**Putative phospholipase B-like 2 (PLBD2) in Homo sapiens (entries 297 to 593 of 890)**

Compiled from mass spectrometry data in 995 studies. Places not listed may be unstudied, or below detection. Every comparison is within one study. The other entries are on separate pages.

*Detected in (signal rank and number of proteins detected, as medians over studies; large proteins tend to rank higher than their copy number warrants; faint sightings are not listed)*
HFFF-TERT fibroblasts (Homo sapiens with Vaccinia virus)	#2400 of 6900 (2 studies)
AsPC-1 cells	#2000 of 4600 (2 studies, 1500 to 2400)
breast tumor	#2000 of 4800 (2 studies, 1600 to 2400)
ES-2 cells	#2000 of 4800 (1 study)
brain microvascular endothelial cells	#2000 of 4900 (5 studies, 1300 to 2400)
trophoblast stem cells	#2100 of 5200 (2 studies, 2000 to 2100)
dentate gyrus	#2000 of 4900 (1 study)
SNU-387 cells	#2300 of 6300 (2 studies, 2000 to 2600)
MV4-11 cells	#2400 of 6700 (5 studies, 1700 to 2700)
CD8+ T cell clones	#1600 of 2800 (1 study)
RMG-1 cells	#1500 of 2500 (1 study)
patient-derived glioblastoma cells	#1900 of 4100 (1 study)
H441 cells	#2600 of 7700 (2 studies, 2300 to 2800)
NCH82 cells	#1500 of 2600 (1 study)
monocyte-derived mature dendritic cells	#1800 of 3900 (1 study)
SW48 cells	#1700 of 3400 (1 study)
Caco-2 cells	#2300 of 6000 (4 studies, 1000 to 3000)
pancreatic cancer cell lines	#1800 of 3500 (1 study)
SW1463 cells	#2700 of 8600 (1 study)
adipocytes	#1800 of 3700 (2 studies, 890 to 2700)
endothelial cells	#2000 of 4300 (1 study)
SK-N-SH cells	#1700 of 3300 (1 study)
pancreatic cancer cells	#2400 of 6300 (3 studies, 1700 to 3800)
A673 cells	#2300 of 5900 (2 studies, 2100 to 2500)
HepAD38 cells	#2000 of 4400 (1 study)
hepatic progenitor cells	#1700 of 3400 (1 study)
mammary xenograft tumor (Homo sapiens with Mus musculus)	#2700 of 8100 (1 study)
meibomian gland carcinoma cells	#1800 of 3800 (1 study)
enteroids	#2400 of 6300 (1 study)
LPS141 cells	#2400 of 6600 (1 study)
SH-SY5Y cells	#2600 of 7500 (11 studies, middle half 2000 to 3100)
BT40 cells	#2100 of 4600 (1 study)
bone marrow plasma cells	#2300 of 5900 (1 study)
H1299 cells	#2600 of 7300 (3 studies, 1400 to 3400)
RPMI-8226 cells	#2000 of 4500 (2 studies, 990 to 3100)
LNCaP AI cells	#2500 of 6700 (1 study)
K562 cells	#2400 of 6200 (19 studies, middle half 1700 to 2900)
C3A cells	#1800 of 3400 (1 study)
HMC3 cells	#2800 of 8100 (2 studies, 2500 to 3000)
olfactory neuroepithelial cells	#1700 of 2900 (1 study)
carotid atherosclerotic plaque	#2000 of 4400 (1 study)
medulla oblongata	#1700 of 2900 (1 study)
iPSC-derived cortical neurons	#2300 of 5500 (2 studies, 2200 to 2300)
HCT116 cells	#2500 of 6700 (15 studies, middle half 2200 to 3800)
BT-474 cells	#2400 of 5800 (4 studies, 1300 to 2500)
leukemic stem/progenitor cells	#2700 of 7800 (1 study)
SUM159PT cells	#2300 of 5600 (5 studies, 1700 to 3900)
subcutaneous adipose tissue	#2100 of 4800 (2 studies, 2100 to 2200)
1321N1 cells	#3200 of 11000 (1 study)
mature monocyte-derived dendritic cells (Homo sapiens with human herpesvirus 2)	#1900 of 3800 (1 study)
RPTEC/TERT1 cells	#1800 of 3300 (2 studies, 1600 to 2000)
T-REx-293 cells	#2600 of 7100 (2 studies, 2200 to 3000)
UPMM3 cells	#1800 of 3200 (1 study)
frontal cortex	#2300 of 5500 (2 studies)
Burkitt lymphoma tumor	#2200 of 4900 (1 study)
WaGa cells (Homo sapiens with Merkel cell polyomavirus)	#2000 of 4200 (1 study)
ACHN cells	#1800 of 3400 (1 study)
SIG-M5 cells	#2400 of 5800 (1 study)
cortical organoids	#2200 of 4900 (4 studies, 710 to 2900)
OVSAHO cells	#2200 of 5000 (1 study)
ventricular zone	#1600 of 2600 (1 study)
paraganglioma	#1900 of 3500 (1 study)
HEK293 cells	#2700 of 7100 (32 studies, middle half 2100 to 3400)
bone marrow stromal stem cells	#1900 of 3700 (1 study)
BeWo b30 cells	#2000 of 4000 (1 study)
GSC456 glioblastoma stem cells	#2700 of 7000 (1 study)
cultured cancer cells	#2900 of 8300 (1 study)
monocyte-derived mature dendritic cells (Homo sapiens with Human alphaherpesvirus 2)	#2000 of 3900 (1 study)
cerebral cortex	#2400 of 5600 (3 studies, 1800 to 3200)
cortical plate	#1600 of 2600 (1 study)
H1944 cells	#1700 of 2700 (1 study)
PeTa cells	#1900 of 3700 (1 study)
monocyte-derived mature dendritic cells (Homo sapiens with Human alphaherpesvirus 1)	#2000 of 3900 (1 study)
22Rv1 cells	#2400 of 5600 (6 studies, 820 to 4000)
organotypic epidermis	#2600 of 6700 (1 study)
stem cell-derived cardiomyocyte aggregates	#2000 of 4000 (1 study)
2102Ep cells	#1800 of 3200 (1 study)
hTERT RPE-1 cells	#2700 of 7100 (3 studies, 2200 to 4000)
vertebra bone marrow	#2400 of 5400 (1 study)
peripheral blood leukemia cells	#2400 of 5600 (3 studies, 1800 to 2600)
H4 cells	#2300 of 5100 (1 study)
TEX cells	#2700 of 6800 (1 study)
QBI-293 cells	#2700 of 7000 (1 study)
MDA-MB-231-LM2 cells	#2400 of 5600 (1 study)
CD34+ hematopoietic stem/progenitor cells	#2700 of 7000 (1 study)
telencephalic organoids	#2500 of 5900 (1 study)
CFPAC-1 cells	#1600 of 2300 (1 study)
HFF-1 cells (Homo sapiens with Monkeypox virus)	#1800 of 3000 (1 study)
LS1034 cells	#2900 of 7900 (1 study)
skin mast cells	#1800 of 2900 (1 study)
U937 cells	#2500 of 5800 (5 studies, 1800 to 3400)
OCI-AML5 cells	#2600 of 5900 (1 study)
mature monocyte-derived dendritic cells (Homo sapiens with human herpesvirus 1)	#2100 of 3800 (1 study)
diffuse intrinsic pontine glioma cells	#1900 of 3300 (1 study)
SK-N-SH cells (Homo sapiens with Japanese encephalitis virus)	#1900 of 3200 (1 study)
THP-1 cells	#2600 of 5900 (11 studies, middle half 2300 to 3100)
gastric cancer cell lines	#2900 of 7500 (1 study)
ovarian tumor	#2900 of 7300 (3 studies, 2200 to 3200)
SK-MEL-2 cells	#2700 of 6600 (1 study)
iPSC-derived myoblasts	#2600 of 5700 (1 study)
A549 cells (Homo sapiens with Influenza A virus)	#3200 of 8800 (2 studies, 2900 to 3500)
kidney tubules	#2400 of 5000 (1 study)
mammary epithelial and breast cancer cell lines	#2200 of 4300 (1 study)
acute myeloid leukemia cells	#2200 of 4300 (1 study)
GAMG cells	#2900 of 7000 (2 studies, 1700 to 4000)
interventricular septum	#2500 of 5400 (1 study)
LUHMES cells	#2400 of 4700 (2 studies, 1100 to 3600)
pluripotent stem cell-derived neurons	#2200 of 4100 (1 study)
nasal mucosa	#2200 of 4000 (1 study)
LS180 cells	#3600 of 11000 (1 study)
RH36 cells	#2300 of 4300 (1 study)
SK-N-BE(2)-C cells	#2400 of 4700 (1 study)
prostate	#1800 of 2500 (3 studies, 1600 to 2500)
kidney	#2200 of 3900 (3 studies, 1400 to 2700)
adipose tissue mast cells	#1900 of 3000 (1 study)
SK-N-SH cells (Homo sapiens with West Nile virus)	#2000 of 3200 (1 study)
HAP1 cells	#3000 of 7100 (10 studies, middle half 2600 to 3100)
KYSE-270 cells	#3200 of 8300 (1 study)
transplanted colon organoids	#2900 of 6700 (1 study)
pancreatic tumor	#3200 of 8200 (2 studies, 2500 to 3900)
OVCAR-3 cells	#3300 of 8700 (2 studies, 2900 to 3700)
ML-2 cells	#2700 of 5800 (1 study)
mitral valve	#1900 of 3000 (1 study)
BT-20 cells	#2800 of 6000 (2 studies, 2500 to 3000)
medulloblastoma	#3100 of 7700 (2 studies, 2600 to 3700)
aortic smooth muscle cells	#2600 of 5300 (1 study)
Panc-1 cells	#2900 of 6600 (5 studies, 1400 to 3200)
embryoid bodies	#3100 of 7200 (1 study)
iPS cells	#2200 of 3800 (4 studies, 1900 to 2500)
CuFi-5 cells	#2200 of 3700 (1 study)
temporal artery	#2300 of 4200 (1 study)
HSC-6 cells	#2100 of 3200 (1 study)
HFFF-TERT fibroblasts (Homo sapiens with human cytomegalovirus)	#2800 of 5800 (1 study)
HCCLM3 cells	#2800 of 5800 (1 study)
B cells	#2500 of 4900 (2 studies, 1600 to 3500)
Flp-In 293 cells	#3200 of 7700 (1 study)
H1792 cells	#2000 of 2900 (1 study)
mobilized peripheral blood CD34+ cells	#3300 of 8300 (1 study)
A549 cells	#3000 of 6700 (18 studies, middle half 2800 to 3200)
HEK293T cells	#2900 of 6300 (28 studies, middle half 2500 to 3300)
pancreatic islets	#2800 of 5800 (2 studies, 2100 to 3400)
MDA-MB-231 cells	#2700 of 5300 (24 studies, middle half 2100 to 3100)
MDA-MB-415 cells	#2300 of 4000 (1 study)
A431 cells	#3300 of 8000 (2 studies, 1800 to 4700)
exocrine pancreas parenchyma	#2800 of 5900 (1 study)
meninges	#2100 of 3100 (1 study)
UT-7 cells	#2800 of 5900 (1 study)
ovarian clear cell carcinoma cells	#2900 of 6100 (1 study)
pheochromocytoma cells	#2300 of 3600 (1 study)
hepatocyte spheroids	#2100 of 3100 (1 study)
HSMM-C3 cells	#2400 of 4100 (1 study)
Mono-Mac-6 cells	#2900 of 6000 (1 study)
SCaBER cells	#2800 of 5400 (1 study)
H226 cells	#2100 of 3100 (1 study)
T cells	#2700 of 5100 (3 studies, 810 to 3600)
CD4+CCR6+ T cells	#2700 of 5000 (1 study)
BT-549 cells	#2900 of 5900 (2 studies, 2600 to 3200)
pancreatic stroma	#2800 of 5300 (1 study)
blood platelets	#2400 of 4100 (1 study)
pelvis bone marrow	#2800 of 5500 (1 study)
SET-2 cells	#2900 of 5900 (1 study)
bladder cancer cell lines	#2700 of 4900 (1 study)
Caco-2 cells (Homo sapiens with Severe acute respiratory syndrome coronavirus 2)	#3000 of 6300 (2 studies, 2600 to 3500)
AML cells	#2900 of 5800 (4 studies, 2100 to 3100)
PL-21 cells	#2900 of 5700 (1 study)
kidney organoids	#2300 of 3500 (1 study)
Ishikawa cells	#2800 of 5400 (2 studies, 2500 to 3100)
MUTZ-3 cells	#2500 of 4200 (1 study)
vertebra	#2900 of 5700 (1 study)
THP-1 macrophages	#2900 of 5600 (4 studies, 1100 to 3200)
head and neck squamous cell carcinoma tumor	#3700 of 9200 (1 study)
cancer cell lines	#3300 of 6900 (2 studies, 2500 to 4000)
A549 cells (Homo sapiens with Simian adenovirus Y25 with Severe acute respiratory syndrome coronavirus 2)	#3100 of 6400 (1 study)
OECM-1 cells	#3200 of 6700 (1 study)
pluripotent stem cells	#3000 of 5600 (1 study)
OMM2.3 cells	#2300 of 3300 (1 study)
MCF10A cells	#3200 of 6800 (6 studies, 1400 to 5000)
KM12 cells	#2900 of 5500 (2 studies, 1500 to 4400)
HUVEC-CS cells	#3000 of 5900 (1 study)
THP-1 macrophages (Homo sapiens with Vaccinia virus)	#3400 of 7200 (1 study)
pelvis	#2900 of 5400 (1 study)
intermediate monocytes	#2500 of 4100 (1 study)
HL-60 cells	#3000 of 5500 (4 studies, 1900 to 3700)
Expi293F cells	#2300 of 3400 (1 study)
LS174T cells	#3100 of 6000 (1 study)
OCI-AML3 cells	#2800 of 5100 (2 studies, 2800 to 2900)
SK-N-BE(2) cells	#3300 of 6800 (2 studies, 2500 to 4000)
A549-hACE2 cells	#3300 of 6700 (1 study)
ECRF24 cells	#2300 of 3300 (1 study)
SiHa cells (Homo sapiens with Human papillomavirus type 16)	#2500 of 3900 (1 study)
brain	#2900 of 5100 (3 studies, 1400 to 3500)
iPSC-derived podocytes	#2400 of 3400 (1 study)
MIA PaCa-2 cells	#3200 of 6100 (7 studies, 1900 to 3600)
urothelial cells	#3500 of 7500 (1 study)
colon	#2800 of 4800 (3 studies, 2300 to 4400)
DAOY cells	#3100 of 5900 (2 studies, 2200 to 4100)
colorectal tumor	#3600 of 8000 (2 studies, 3300 to 4000)
C-28/I2 cells	#2500 of 3800 (1 study)
PEO1 cells	#3200 of 6300 (1 study)
colon goblet cells	#3400 of 6800 (1 study)
SK-MEL-239 cells	#2800 of 4700 (1 study)
PLB-985 cells	#3200 of 5900 (1 study)
colorectal adenoma	#3300 of 6300 (2 studies, 3000 to 3500)
skull	#3000 of 5100 (1 study)
exocrine pancreas	#3200 of 5800 (2 studies, 3000 to 3300)
NT2-D1 cells	#2900 of 4800 (1 study)
occipital artery	#2700 of 4200 (1 study)
liver	#3000 of 5300 (7 studies, 2100 to 5000)
ME-1 cells	#3200 of 5800 (1 study)
hippocampus	#2700 of 4100 (1 study)
iPSC-derived cardiac cells	#3500 of 6800 (1 study)
CD4+ CAR-T cells	#3000 of 5100 (1 study)
A549-hACE2 cells (Homo sapiens with Severe acute respiratory syndrome coronavirus 2)	#3400 of 6700 (1 study)
white matter	#3000 of 5200 (2 studies, 2200 to 3800)
intestinal organoid monolayers (Homo sapiens with microbial community)	#3300 of 6300 (1 study)
breast	#3400 of 6600 (2 studies, 3400 to 3500)
urothelial cells (Homo sapiens with BK polyomavirus)	#3700 of 7500 (1 study)
RKO cells	#3600 of 7100 (4 studies, 2300 to 4600)
OVCAR-8 cells	#3300 of 6000 (3 studies, 1500 to 3600)
heart	#2800 of 4200 (1 study)
CD4+ T cells	#3800 of 7700 (2 studies, 3100 to 4400)
HaCaT cells	#4100 of 9000 (2 studies, 2900 to 5200)
luminal progenitor cells	#3300 of 5800 (1 study)
hippocampal graft (Homo sapiens with Mus musculus)	#3800 of 7600 (1 study)
MM6 cells	#3300 of 5900 (1 study)
esophagus	#3300 of 5900 (2 studies, 2600 to 4000)
T2 cells	#3000 of 4700 (1 study)
MDA-MB-468 cells	#3600 of 6700 (3 studies, 3400 to 4700)
colon cancer cells	#3400 of 6100 (1 study)
blood neutrophils	#2900 of 4300 (5 studies, 1100 to 3000)
Ewing sarcoma xenograft tumors (Homo sapiens with Mus musculus)	#3300 of 5600 (1 study)
DU145 cells	#3500 of 6200 (2 studies, 3000 to 4000)
skull bone marrow	#2900 of 4300 (1 study)
myocardium	#3400 of 6000 (1 study)
HEK293T cells (Homo sapiens with Severe acute respiratory syndrome coronavirus 2)	#3200 of 5200 (1 study)
SKOV3-IP1 cells	#3500 of 6300 (1 study)
KBM-7 cells	#3900 of 7500 (1 study)
SU.86.86 cells	#4000 of 7900 (1 study)
Panc 10.05 cells	#3300 of 5500 (1 study)
glioma stem cells	#4200 of 8500 (2 studies, 3700 to 4600)
HEK293 Flp-In cells	#4100 of 8400 (1 study)
MEG-01 cells	#3900 of 7300 (2 studies, 3000 to 4700)
THP-1 cells (Homo sapiens with Semliki Forest virus)	#3200 of 4900 (1 study)
HPAC cells	#3600 of 6100 (1 study)
KG-1a cells	#3500 of 6000 (1 study)
HEK293A cells	#3000 of 4400 (1 study)
MM.1S cells	#3800 of 6900 (4 studies, 2000 to 4400)
peripheral blood mononuclear cells	#3400 of 5500 (4 studies, 1100 to 3800)
anterior lens capsule	#3400 of 5500 (1 study)
RS4;11 cells	#3500 of 5800 (1 study)
A375 cells	#3600 of 6100 (9 studies, middle half 3100 to 3900)
DKFZ-BT66 cells	#3500 of 5700 (1 study)
trophectoderm-like cells	#4300 of 8600 (1 study)
lung tumor	#3900 of 6800 (2 studies, 3800 to 3900)
GP2d cells	#3800 of 6700 (1 study)
right atrium	#3400 of 5200 (2 studies, 3200 to 3500)
kidney cortex	#3700 of 6200 (1 study)
OCI-AML2 cells	#3700 of 6100 (1 study)
SK-MEL-147 cells	#4200 of 8000 (1 study)
A375R cells	#3600 of 5600 (1 study)
prefrontal cortex	#4400 of 8500 (1 study)
bile duct	#3200 of 4600 (1 study)
EOL-1 cells	#3700 of 5900 (1 study)
AMO-1 cells	#3500 of 5300 (1 study)
OV81.2 cells	#4100 of 7200 (1 study)
KG-1 cells	#3700 of 6000 (1 study)
left atrium	#3500 of 5300 (1 study)
Kasumi-1 cells	#3800 of 5900 (1 study)
NALM-6 cells	#4500 of 8100 (1 study)
left ventricle	#3800 of 5800 (2 studies, 2800 to 4800)
HMy2.C1R cells	#4400 of 7700 (1 study)
thoracic aorta	#4100 of 6800 (1 study)
D283 Med cells	#5000 of 9600 (1 study)
A549 cells (Homo sapiens with Human adenovirus C serotype 5)	#3800 of 5600 (1 study)
Mast97 cells	#4800 of 8700 (1 study)
KCNR cells	#4800 of 8700 (1 study)
MAST109 cells	#4900 of 8700 (1 study)
jejunal mucosa	#4200 of 6400 (1 study)
COR-L24 cells	#4900 of 8500 (1 study)
skin organoid epidermis	#4500 of 7100 (1 study)
BLM cells	#4800 of 7700 (1 study)
MOLT-4 cells	#4200 of 6100 (1 study)
jejunal enterocytes	#4300 of 6200 (1 study)
kidney tubulointerstitium	#4500 of 6800 (1 study)
NCI-H1975 cells	#4900 of 7900 (1 study)
LM2 cells	#4800 of 7400 (1 study)
T-ALL cells	#4800 of 7500 (1 study)
OCI-Ly1 cells	#5000 of 7900 (1 study)
colon organoids	#5000 of 7500 (1 study)
PSN1 cells	#6100 of 8900 (1 study)

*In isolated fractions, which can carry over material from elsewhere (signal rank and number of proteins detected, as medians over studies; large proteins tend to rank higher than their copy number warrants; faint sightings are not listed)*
A549 cells, late endosomes (Homo sapiens with Influenza A virus)	#38 of 7200 (1 study)
HEK293T cells, lysosomes	#45 of 2700 (1 study)
K562 cells, lysosomes	#64 of 3700 (1 study)
engineered vascular tissue, soluble extract	#160 of 8100 (1 study)
A549 cells, early endosomes (Homo sapiens with Influenza A virus)	#240 of 7400 (1 study)
IMR-90 cells, lysosomes	#110 of 1300 (1 study)
KM12L4a cells, culture medium	#180 of 2700 (1 study)